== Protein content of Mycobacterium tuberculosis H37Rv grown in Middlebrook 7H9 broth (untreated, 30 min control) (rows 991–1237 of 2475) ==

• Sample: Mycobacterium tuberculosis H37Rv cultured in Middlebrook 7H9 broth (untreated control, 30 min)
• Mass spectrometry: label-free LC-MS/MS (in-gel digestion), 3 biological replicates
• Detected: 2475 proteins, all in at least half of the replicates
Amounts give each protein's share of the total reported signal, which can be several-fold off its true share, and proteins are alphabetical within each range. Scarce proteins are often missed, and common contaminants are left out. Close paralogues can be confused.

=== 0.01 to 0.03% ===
• acyP – Acylphosphatase [P9WQC9]
• adi – Probable amino acid decarboxylase [I6X4K0]
• amiB2 – Putative amidase AmiB2 [P9WQ97]
• apeB – Probable M18 family aminopeptidase 2 [P9WHT1]
• aroB – 3-dehydroquinate synthase [P9WPX9]
• asnB – Putative asparagine synthetase [glutamine-hydrolyzing] [P9WN33]
• aspS – Aspartate--tRNA(Asp/Asn) ligase [P9WFW3]
• carB – Carbamoyl phosphate synthase large chain [P9WPK3]
• cds1 – L-cysteine desulfhydrase Cds1 [O69652]
• celA1 – Glucanase [Q79G13]
• choD – Cholesterol oxidase [P9WMV9]
• cmaA1 – Cyclopropane mycolic acid synthase 1 [P9WPB7]
• coaE – Dephospho-CoA kinase [P9WPA3]
• cobT – Nicotinate-nucleotide--dimethylbenzimidazole phosphoribosyltransferase [P9WP85]
• corA – Magnesium transport protein CorA [O50455]
• ctpF – Probable cation-transporting ATPase F [P9WPS9]
• cut6 – Carboxylesterase/lipase Culp6 [O53581]
• cydC – Probable component linked with the assembly of cytochrome transport transmembrane ATP-binding protein ABC transporter CydC [O06137]
• cyp135B1 – Putative cytochrome P450 135B1 [P9WPM9]
• cyp140 – Putative cytochrome P450 140 [P9WPL9]
• cysNC – Bifunctional enzyme CysN/CysC [P9WNM5]
• cysO – Sulfur carrier protein CysO [P9WP33]
• dapE2 – Conserved protein [L7N684]
• dhmA2 – Haloalkane dehalogenase 2 [P9WMS1]
• eccE5 – ESX-5 secretion system protein EccE5 [P9WJE3]
• echA11 – Probable enoyl-CoA hydratase EchA11 (Enoyl hydrase) (Unsaturated acyl-CoA hydratase) (Crotonase) [O06541]
• ephC – Probable epoxide hydrolase EphC (Epoxide hydratase) [O06576]
• ephF – Possible epoxide hydrolase EphF (Epoxide hydratase) (Arene-oxide hydratase) [P96811]
• espE – ESX-1 secretion-associated protein EspE [P9WJD3]
• espG1 – ESX-1 secretion-associated protein EspG1 [P96210]
• esxJ/esxK/esxP/… – ESAT-6-like protein EsxJ [P9WNJ9]
• fadB5 – Possible oxidoreductase FadB5 [O07721]
• fadD12 – Possible long-chain-fatty-acid--CoA ligase FadD12 (Fatty-acid-CoA synthetase) (Fatty-acid-CoA synthase) [O06831]
• fadD19 – Medium/long-chain-fatty-acid--CoA/3-oxocholest-4-en-26-oate--CoA ligase [P9WQ51]
• fadD26 – Long-chain-fatty-acid--AMP ligase FadD26 [P9WQ43]
• fadE1 – Probable acyl-CoA dehydrogenase FadE1 [P96808]
• fadE16 – Possible acyl-CoA dehydrogenase FadE16 [O53926]
• fadE19 – Possible acyl-CoA dehydrogenase FadE19 (MMGC) [I6Y0W5]
• fadE21 – Probable acyl-CoA dehydrogenase FadE21 [I6XFA9]
• fprA – NADPH-ferredoxin reductase FprA [P9WIQ3]
• ftsQ – Cell division protein FtsQ [P9WNA1]
• gadB – Glutamate decarboxylase [I6YG46]
• gcvP – Probable glycine dehydrogenase (decarboxylating) [P9WN53]
• glnA4 – Probable glutamine synthetase GlnA4 (Glutamine synthase) (GS-II) [I6X5K1]
• glnB – Nitrogen regulatory protein P-II [P9WN31]
• glnH – Probable glutamine-binding lipoprotein GlnH (GLNBP) [P96257]
• gltD – Glutamate synthase [NADPH] small chain [P9WN19]
• gpsA1 – Glycerol-3-phosphate dehydrogenase [NAD(P)+] 1 [P9WN75]
• helZ – Probable helicase HelZ [I6YCF3]
• hemE – Uroporphyrinogen decarboxylase [P9WFE1]
• hisF – Imidazole glycerol phosphate synthase subunit HisF [P9WMM3]
• hisN – Histidinol-phosphatase [P95189]
• I6Y1Q2 – Probable transcriptional repressor SirR
• lipR – Putative acetyl-hydrolase LipR [P9WK85]
• lpdB – Probable oxidoreductase [I6Y4U4]
• lpqB – Lipoprotein LpqB [P9WK37]
• lprB – Putative lipoprotein LprB [P9WK53]
• mbtB – Phenyloxazoline synthase MbtB [P9WQ63]
• mcr – Alpha-methylacyl-CoA racemase [O06543]
• mec – CysO-cysteine peptidase [P9WHS1]
• mmaA1 – Mycolic acid methyltransferase MmaA1 [P9WPB1]
• mpt53 – Soluble secreted antigen MPT53 [P9WG65]
• mpt83 – Cell surface glycolipoprotein MPT83 [P9WNF3]
• mqo – Probable malate:quinone oxidoreductase [P9WJP5]
• mscR – S-nitrosomycothiol reductase MscR [O53533]
• mshB – 1D-myo-inositol 2-acetamido-2-deoxy-alpha-D-glucopyranoside deacetylase [P9WJN3]
• mshC – L-cysteine:1D-myo-inositol 2-amino-2-deoxy-alpha-D-glucopyranoside ligase [P9WJM9]
• mshD – Mycothiol acetyltransferase [P9WJM7]
• msrB – Peptide-methionine (R)-S-oxide reductase [I6YA00]
• murA – UDP-N-acetylglucosamine 1-carboxyvinyltransferase [P9WJM1]
• murC – UDP-N-acetylmuramate--L-alanine ligase [P9WJL7]
• murD – UDP-N-acetylmuramoylalanine--D-glutamate ligase [P9WJL5]
• mycP3 – Mycosin-3 [O53695]
• narX – Nitrate reductase-like protein NarX [P9WJQ1]
• nrdF2 – Ribonucleoside-diphosphate reductase subunit beta nrdF2 [P9WH71]
• nrnA – Bifunctional oligoribonuclease and PAP phosphatase NrnA [P71615]
• nth – Endonuclease III [P9WQ11]
• nuoJ – Probable NADH dehydrogenase I (Chain J) NuoJ (NADH-ubiquinone oxidoreductase chain J) [P95172]
• oppA – Oligopeptide-binding protein OppA [P9WGU5]
• OprA – Osmosensory protein A [O33361]
• orn – Oligoribonuclease [P9WIU1]
• pafB – Protein PafB [P9WIM1]
• pafC – Protein PafC [P9WIL9]
• pat – Aromatic amino acid aminotransferase [P9WML5]
• pcd – Probable piperideine-6-carboxilic acid dehydrogenase Pcd (Piperideine-6-carboxylate dehydrogenase) [L7N650]
• pdtaS – Sensor histidine kinase PdtaS [P9WGL5]
• PE31 – PE family protein PE31 [I6YG87]
• pfkA – ATP-dependent 6-phosphofructokinase [P9WID7]
• pheS – Phenylalanine--tRNA ligase alpha subunit [P9WFU3]
• php – Phosphotriesterase homology protein [P9WHN9]
• pknA – Serine/threonine-protein kinase PknA [P9WI83]
• pknH – Serine/threonine-protein kinase PknH [P9WI71]
• pks12 – Mycoketide-CoA synthase [I6XD69]
• plsB – Glycerol-3-phosphate acyltransferase [P9WI61]
• plsC – Phospholipid/glycerol acyltransferase domain-containing protein [I6YDI9]
• ponA1 – Penicillin-binding protein 1A [P71707]
• ppk2 – GDP-polyphosphate phosphotransferase [O05877]
• ppm1 – Bifunctional apolipoprotein N-acyltransferase/polyprenol monophosphomannose synthase [O53493]
• prpD – 2-methylcitrate dehydratase [O06582]
• pyrE – Orotate phosphoribosyltransferase [P9WHK9]
• pyrR – Bifunctional protein PyrR [P9WHK3]
• rbfA – Ribosome-binding factor A [P9WHJ7]
• rmlC – dTDP-4-dehydrorhamnose 3,5-epimerase [P9WH11]
• rnc – Ribonuclease 3 [P9WH03]
• rpmF – Large ribosomal subunit protein bL32 [P9WH99]
• rpmI – Large ribosomal subunit protein bL35 [P9WH91]
• Rv0038 – UPF0301 protein Rv0038 [P9WFK5]
• Rv0048c – Uncharacterized protein Rv0048c [P9WM87]
• Rv0075 – Probable aminotransferase [O53620]
• Rv0077c – Probable oxidoreductase [O53622]
• Rv0158 – Probable transcriptional regulatory protein (Possibly TetR-family) [O53641]
• Rv0161 – Possible oxidoreductase [O07406]
• Rv0176 – Probable conserved Mce associated transmembrane protein [O07420]
• Rv0221 – Putative diacyglycerol O-acyltransferase Rv0221 [P9WKB7]
• Rv0223c – Probable aldehyde dehydrogenase [I6X8S7]
• Rv0249c – Probable succinate dehydrogenase [membrane anchor subunit] (Succinic dehydrogenase) [O53671]
• Rv0331 – Possible dehydrogenase/reductase [O07255]
• Rv0347 – Probable conserved membrane protein [O06298]
• Rv0356c – Conserved protein [O06307]
• Rv0361 – Probable conserved membrane protein [O06311]
• Rv0394c – Possible secreted protein [P95202]
• Rv0426c – Possible transmembrane protein [P96272]
• Rv0457c – Probable peptidase [O07178]
• Rv0501 – Uncharacterized protein Rv0501 [P9WKT3]
• Rv0513 – Possible conserved transmembrane protein [O33358]
• Rv0543c – Conserved protein [O06409]
• Rv0546c – Conserved protein [O06412]
• Rv0760c – Conserved protein [I6WZD7]
• Rv0786c – Protein Rv0786c [P71839]
• Rv0813c – Peroxynitrite isomerase 2 [P9WFG9]
• Rv0906 – Uncharacterized protein Rv0906 [P9WKP3]
• Rv1056 – Conserved protein [O53404]
• Rv1060 – SRPBCC family protein [O53408]
• Rv1097c – Probable membrane glycine and proline rich protein [O53445]
• Rv1126c – Conserved protein [O06578]
• Rv1179c – Helicase ATP-binding domain-containing protein [O50435]
• Rv1215c – Conserved protein [O05316]
• Rv1257c – Probable oxidoreductase [Q11061]
• Rv1265 – Uncharacterized protein Rv1265 [P9WM49]
• Rv1279 – Uncharacterized GMC-type oxidoreductase Rv1279 [P9WMV5]
• Rv1288 – Esterase Rv1288 [P9WM39]
• Rv1339 – Uncharacterized protein Rv1339 [P9WGC1]
• Rv1461 – Iron-sulfur cluster assembly SufBD family protein Rv1461 [P9WFP7]
• Rv1498c – Uncharacterised methyltransferase Rv1498c [P9WLW9]
• Rv1523 – Probable methyltransferase [Q50584]
• Rv1533 – Putative monooxygenase Rv1533 [O06179]
• Rv1546 – Uncharacterized protein Rv1546 [P9WLU7]
• Rv1579c – Probable PhiRv1 phage protein [O06611]
• Rv1680 – Phosphate ABC transporter substrate-binding protein [O33182]
• Rv1697 – SteA-like C-terminal domain-containing protein [O33198]
• Rv1830 – Uncharacterized HTH-type transcriptional regulator Rv1830 [P9WME5]
• Rv1874 – Uncharacterized protein [O07755]
• Rv1920 – Probable membrane protein [O53962]
• Rv2001 – Uncharacterized protein Rv2001 [P9WLN5]
• Rv2035 – Activator of Hsp90 ATPase homologue 1/2-like C-terminal domain-containing protein [O53479]
• Rv2114 – Conserved protein [O33249]
• Rv2135c – Conserved protein [O06240]
• Rv2175c – DNA-binding protein Rv2175c [O53509]
• Rv2203 – Uncharacterized protein Rv2203 [P9WLI7]
• Rv2228c – Bifunctional protein Rv2228c [P9WLH5]
• Rv2230c – GTP cyclohydrolase 1 type 2 homolog [P9WFM1]
• Rv2237A – Conserved protein [I6XDU8]
• Rv2327 – Conserved protein [P71885]
• Rv2405 – Conserved protein [P71738]
• Rv2510c – Conserved protein [I6Y0X6]
• Rv2566 – Long conserved protein [Q50732]
• Rv2567 – Uncharacterized protein Rv2567 [P9WL97]
• Rv2574 – Uncharacterized protein Rv2574 [P9WL87]
• Rv2613c – AP-4-A phosphorylase [P9WMK9]
• Rv2680 – Conserved protein [O86317]
• Rv2696c – Conserved alanine and glycine and valine rich protein [I6XF31]
• Rv2781c – Possible alanine rich oxidoreductase [I6X5C5]
• Rv3015c – Cobalamin-independent methionine synthase MetE C-terminal/archaeal domain-containing protein [I6YAW3]
• Rv3040c – Conserved protein [O53287]
• Rv3210c – Conserved protein [O05856]
• Rv3304 – Conserved protein [O53356]
• Rv3342 – Uncharacterized methyltransferase Rv3342 [P9WK01]
• Rv3404c – dTDP-4-amino-4,6-dideoxyglucose formyltransferase [P9WKZ3]
• Rv3479 – Uncharacterized membrane protein Rv3479 [O06342]
• Rv3480c – Putative diacyglycerol O-acyltransferase Rv3480c [P9WKA7]
• Rv3587c – Probable conserved membrane protein [O53572]
• Rv3683 – Conserved protein [I6X827]
• Rv3755c – Conserved protein [O86358]
• Rv3767c – Putative S-adenosyl-L-methionine-dependent methyltransferase Rv3767c [P9WFH5]
• Rv3819 – Uncharacterized protein [O07804]
• Rv3837c – Probable phosphoglycerate mutase (Phosphoglyceromutase) (Phosphoglycerate phosphomutase) [P96241]
• scoA – Probable succinyl-CoA:3-ketoacid coenzyme A transferase subunit A [P9WPW5]
• sdhB – succinate dehydrogenase [O53371]
• sthA – Probable soluble pyridine nucleotide transhydrogenase [P9WHH5]
• suhB – Inositol-1-monophosphatase SuhB [P9WKI9]
• thiE – Thiamine-phosphate synthase [P9WG75]
• thrB – Homoserine kinase [P9WKE7]
• trmB – tRNA (guanine-N(7)-)-methyltransferase [P9WFY9]
• trpD – Anthranilate phosphoribosyltransferase [P9WFX5]
• tyrA – Prephenate dehydrogenase [O69721]
• wbbL – N-acetylglucosaminyl-diphospho-decaprenol L-rhamnosyltransferase [P9WMY3]
• zwf1 – Glucose-6-phosphate 1-dehydrogenase 1 [P9WN71]

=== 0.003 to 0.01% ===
• alr – Alanine racemase [P9WQA9]
• cei – Cell envelope integrity protein Cei [I6Y1I5]
• cobH – Precorrin-8X methylmutase [P9WP87]
• cyp136 – Putative cytochrome P450 136 [P9WPM7]
• dapF – Diaminopimelate epimerase [P9WP19]
• dnaG – DNA primase [P9WNW1]
• eccD1 – ESX-1 secretion system protein EccD1 [P9WNQ7]
• eccE1 – ESX-1 secretion system protein EccE1 [P9WJE9]
• embC – Probable arabinosyltransferase C [P9WNL5]
• fabH – Mycobacterial beta-ketoacyl-[acyl-carrier-protein] synthase III [P9WNG3]
• fadD29 – 4-hydroxyphenylalkanoate adenylyltransferase [P95141]
• fdxD – Probable ferredoxin FdxD [I6X7H4]
• holA – Probable DNA polymerase III subunit delta [P71730]
• lipV – Lipase LipV [L0TC47]
• lpqY – Trehalose-binding lipoprotein LpqY [P9WGU9]
• mctB – Copper transporter MctB [P9WJ83]
• mmpL1 – Probable transport protein MmpL1 [P9WJV9]
• mtnN – 5'-methylthioadenosine/S-adenosylhomocysteine nucleosidase [P9WJM3]
• murG – UDP-N-acetylglucosamine--N-acetylmuramyl-(pentapeptide) pyrophosphoryl-undecaprenol N-acetylglucosamine transferase [P9WJK9]
• oppD – Oligopeptide transport ATP-binding protein OppD [P9WQJ5]
• oxyS – Oxidative stress response regulatory protein OxyS [L7N677]
• pbpA – Peptidoglycan D,D-transpeptidase PbpA [P9WKD1]
• pstB1 – Phosphate import ATP-binding protein PstB 1 [P9WQL1]
• pyrC – Dihydroorotase [P9WHL3]
• Rv0045c – Esterase Rv0045c [I6XU97]
• Rv0078A – Nucleotidyl transferase AbiEii/AbiGii toxin family protein [L7N686]
• Rv0149 – Possible quinone oxidoreductase (NADPH:quinone oxidoreductase) (Zeta-crystallin) [P96826]
• Rv0196 – Uncharacterized HTH-type transcriptional regulator Rv0196 [P9WME1]
• Rv0313 – Uncharacterized protein Rv0313 [P9WL03]
• Rv0526 – Possible thioredoxin protein (Thiol-disulfide interchange protein) [O06392]
• Rv0811c – Conserved protein [I6X9V3]
• Rv1063c – Uncharacterized NTE family protein Rv1063c [P9WIY9]
• Rv1100 – Conserved protein [O53448]
• Rv1421 – Nucleotide-binding protein Rv1421 [P9WFQ3]
• Rv1462 – Iron-sulfur cluster assembly SufBD family protein Rv1462 [P9WFP5]
• Rv1507c – Uncharacterized protein Rv1507c [P9WLW5]
• Rv1711 – Uncharacterized RNA pseudouridine synthase Rv1711 [P9WHQ1]
• Rv2409c – Conserved protein [P71734]
• Rv2529 – ERCC4 domain-containing protein [P95024]
• Rv2536 – Probable conserved transmembrane protein [P95017]
• Rv2609c – Probable conserved membrane protein [I6YDV4]
• Rv2675c – Methyltransferase domain-containing protein [I6Y1G8]
• Rv2683 – Conserved protein [I6X540]
• Rv2782c – Uncharacterized zinc protease Rv2782c [P9WHT5]
• Rv2959c – Rhamnosyl O-methyltransferase [P9WIM5]
• Rv3212 – Conserved alanine valine rich protein [O05854]
• Rv3369 – Conserved protein [O50398]
• Rv3644c – Possible DNA polymerase [O06363]
• Rv3806c – Decaprenyl-phosphate phosphoribosyltransferase [P9WFR5]
• xthA – Probable exodeoxyribonuclease III protein XthA (Exonuclease III) (EXO III) (AP endonuclease VI) [P96273]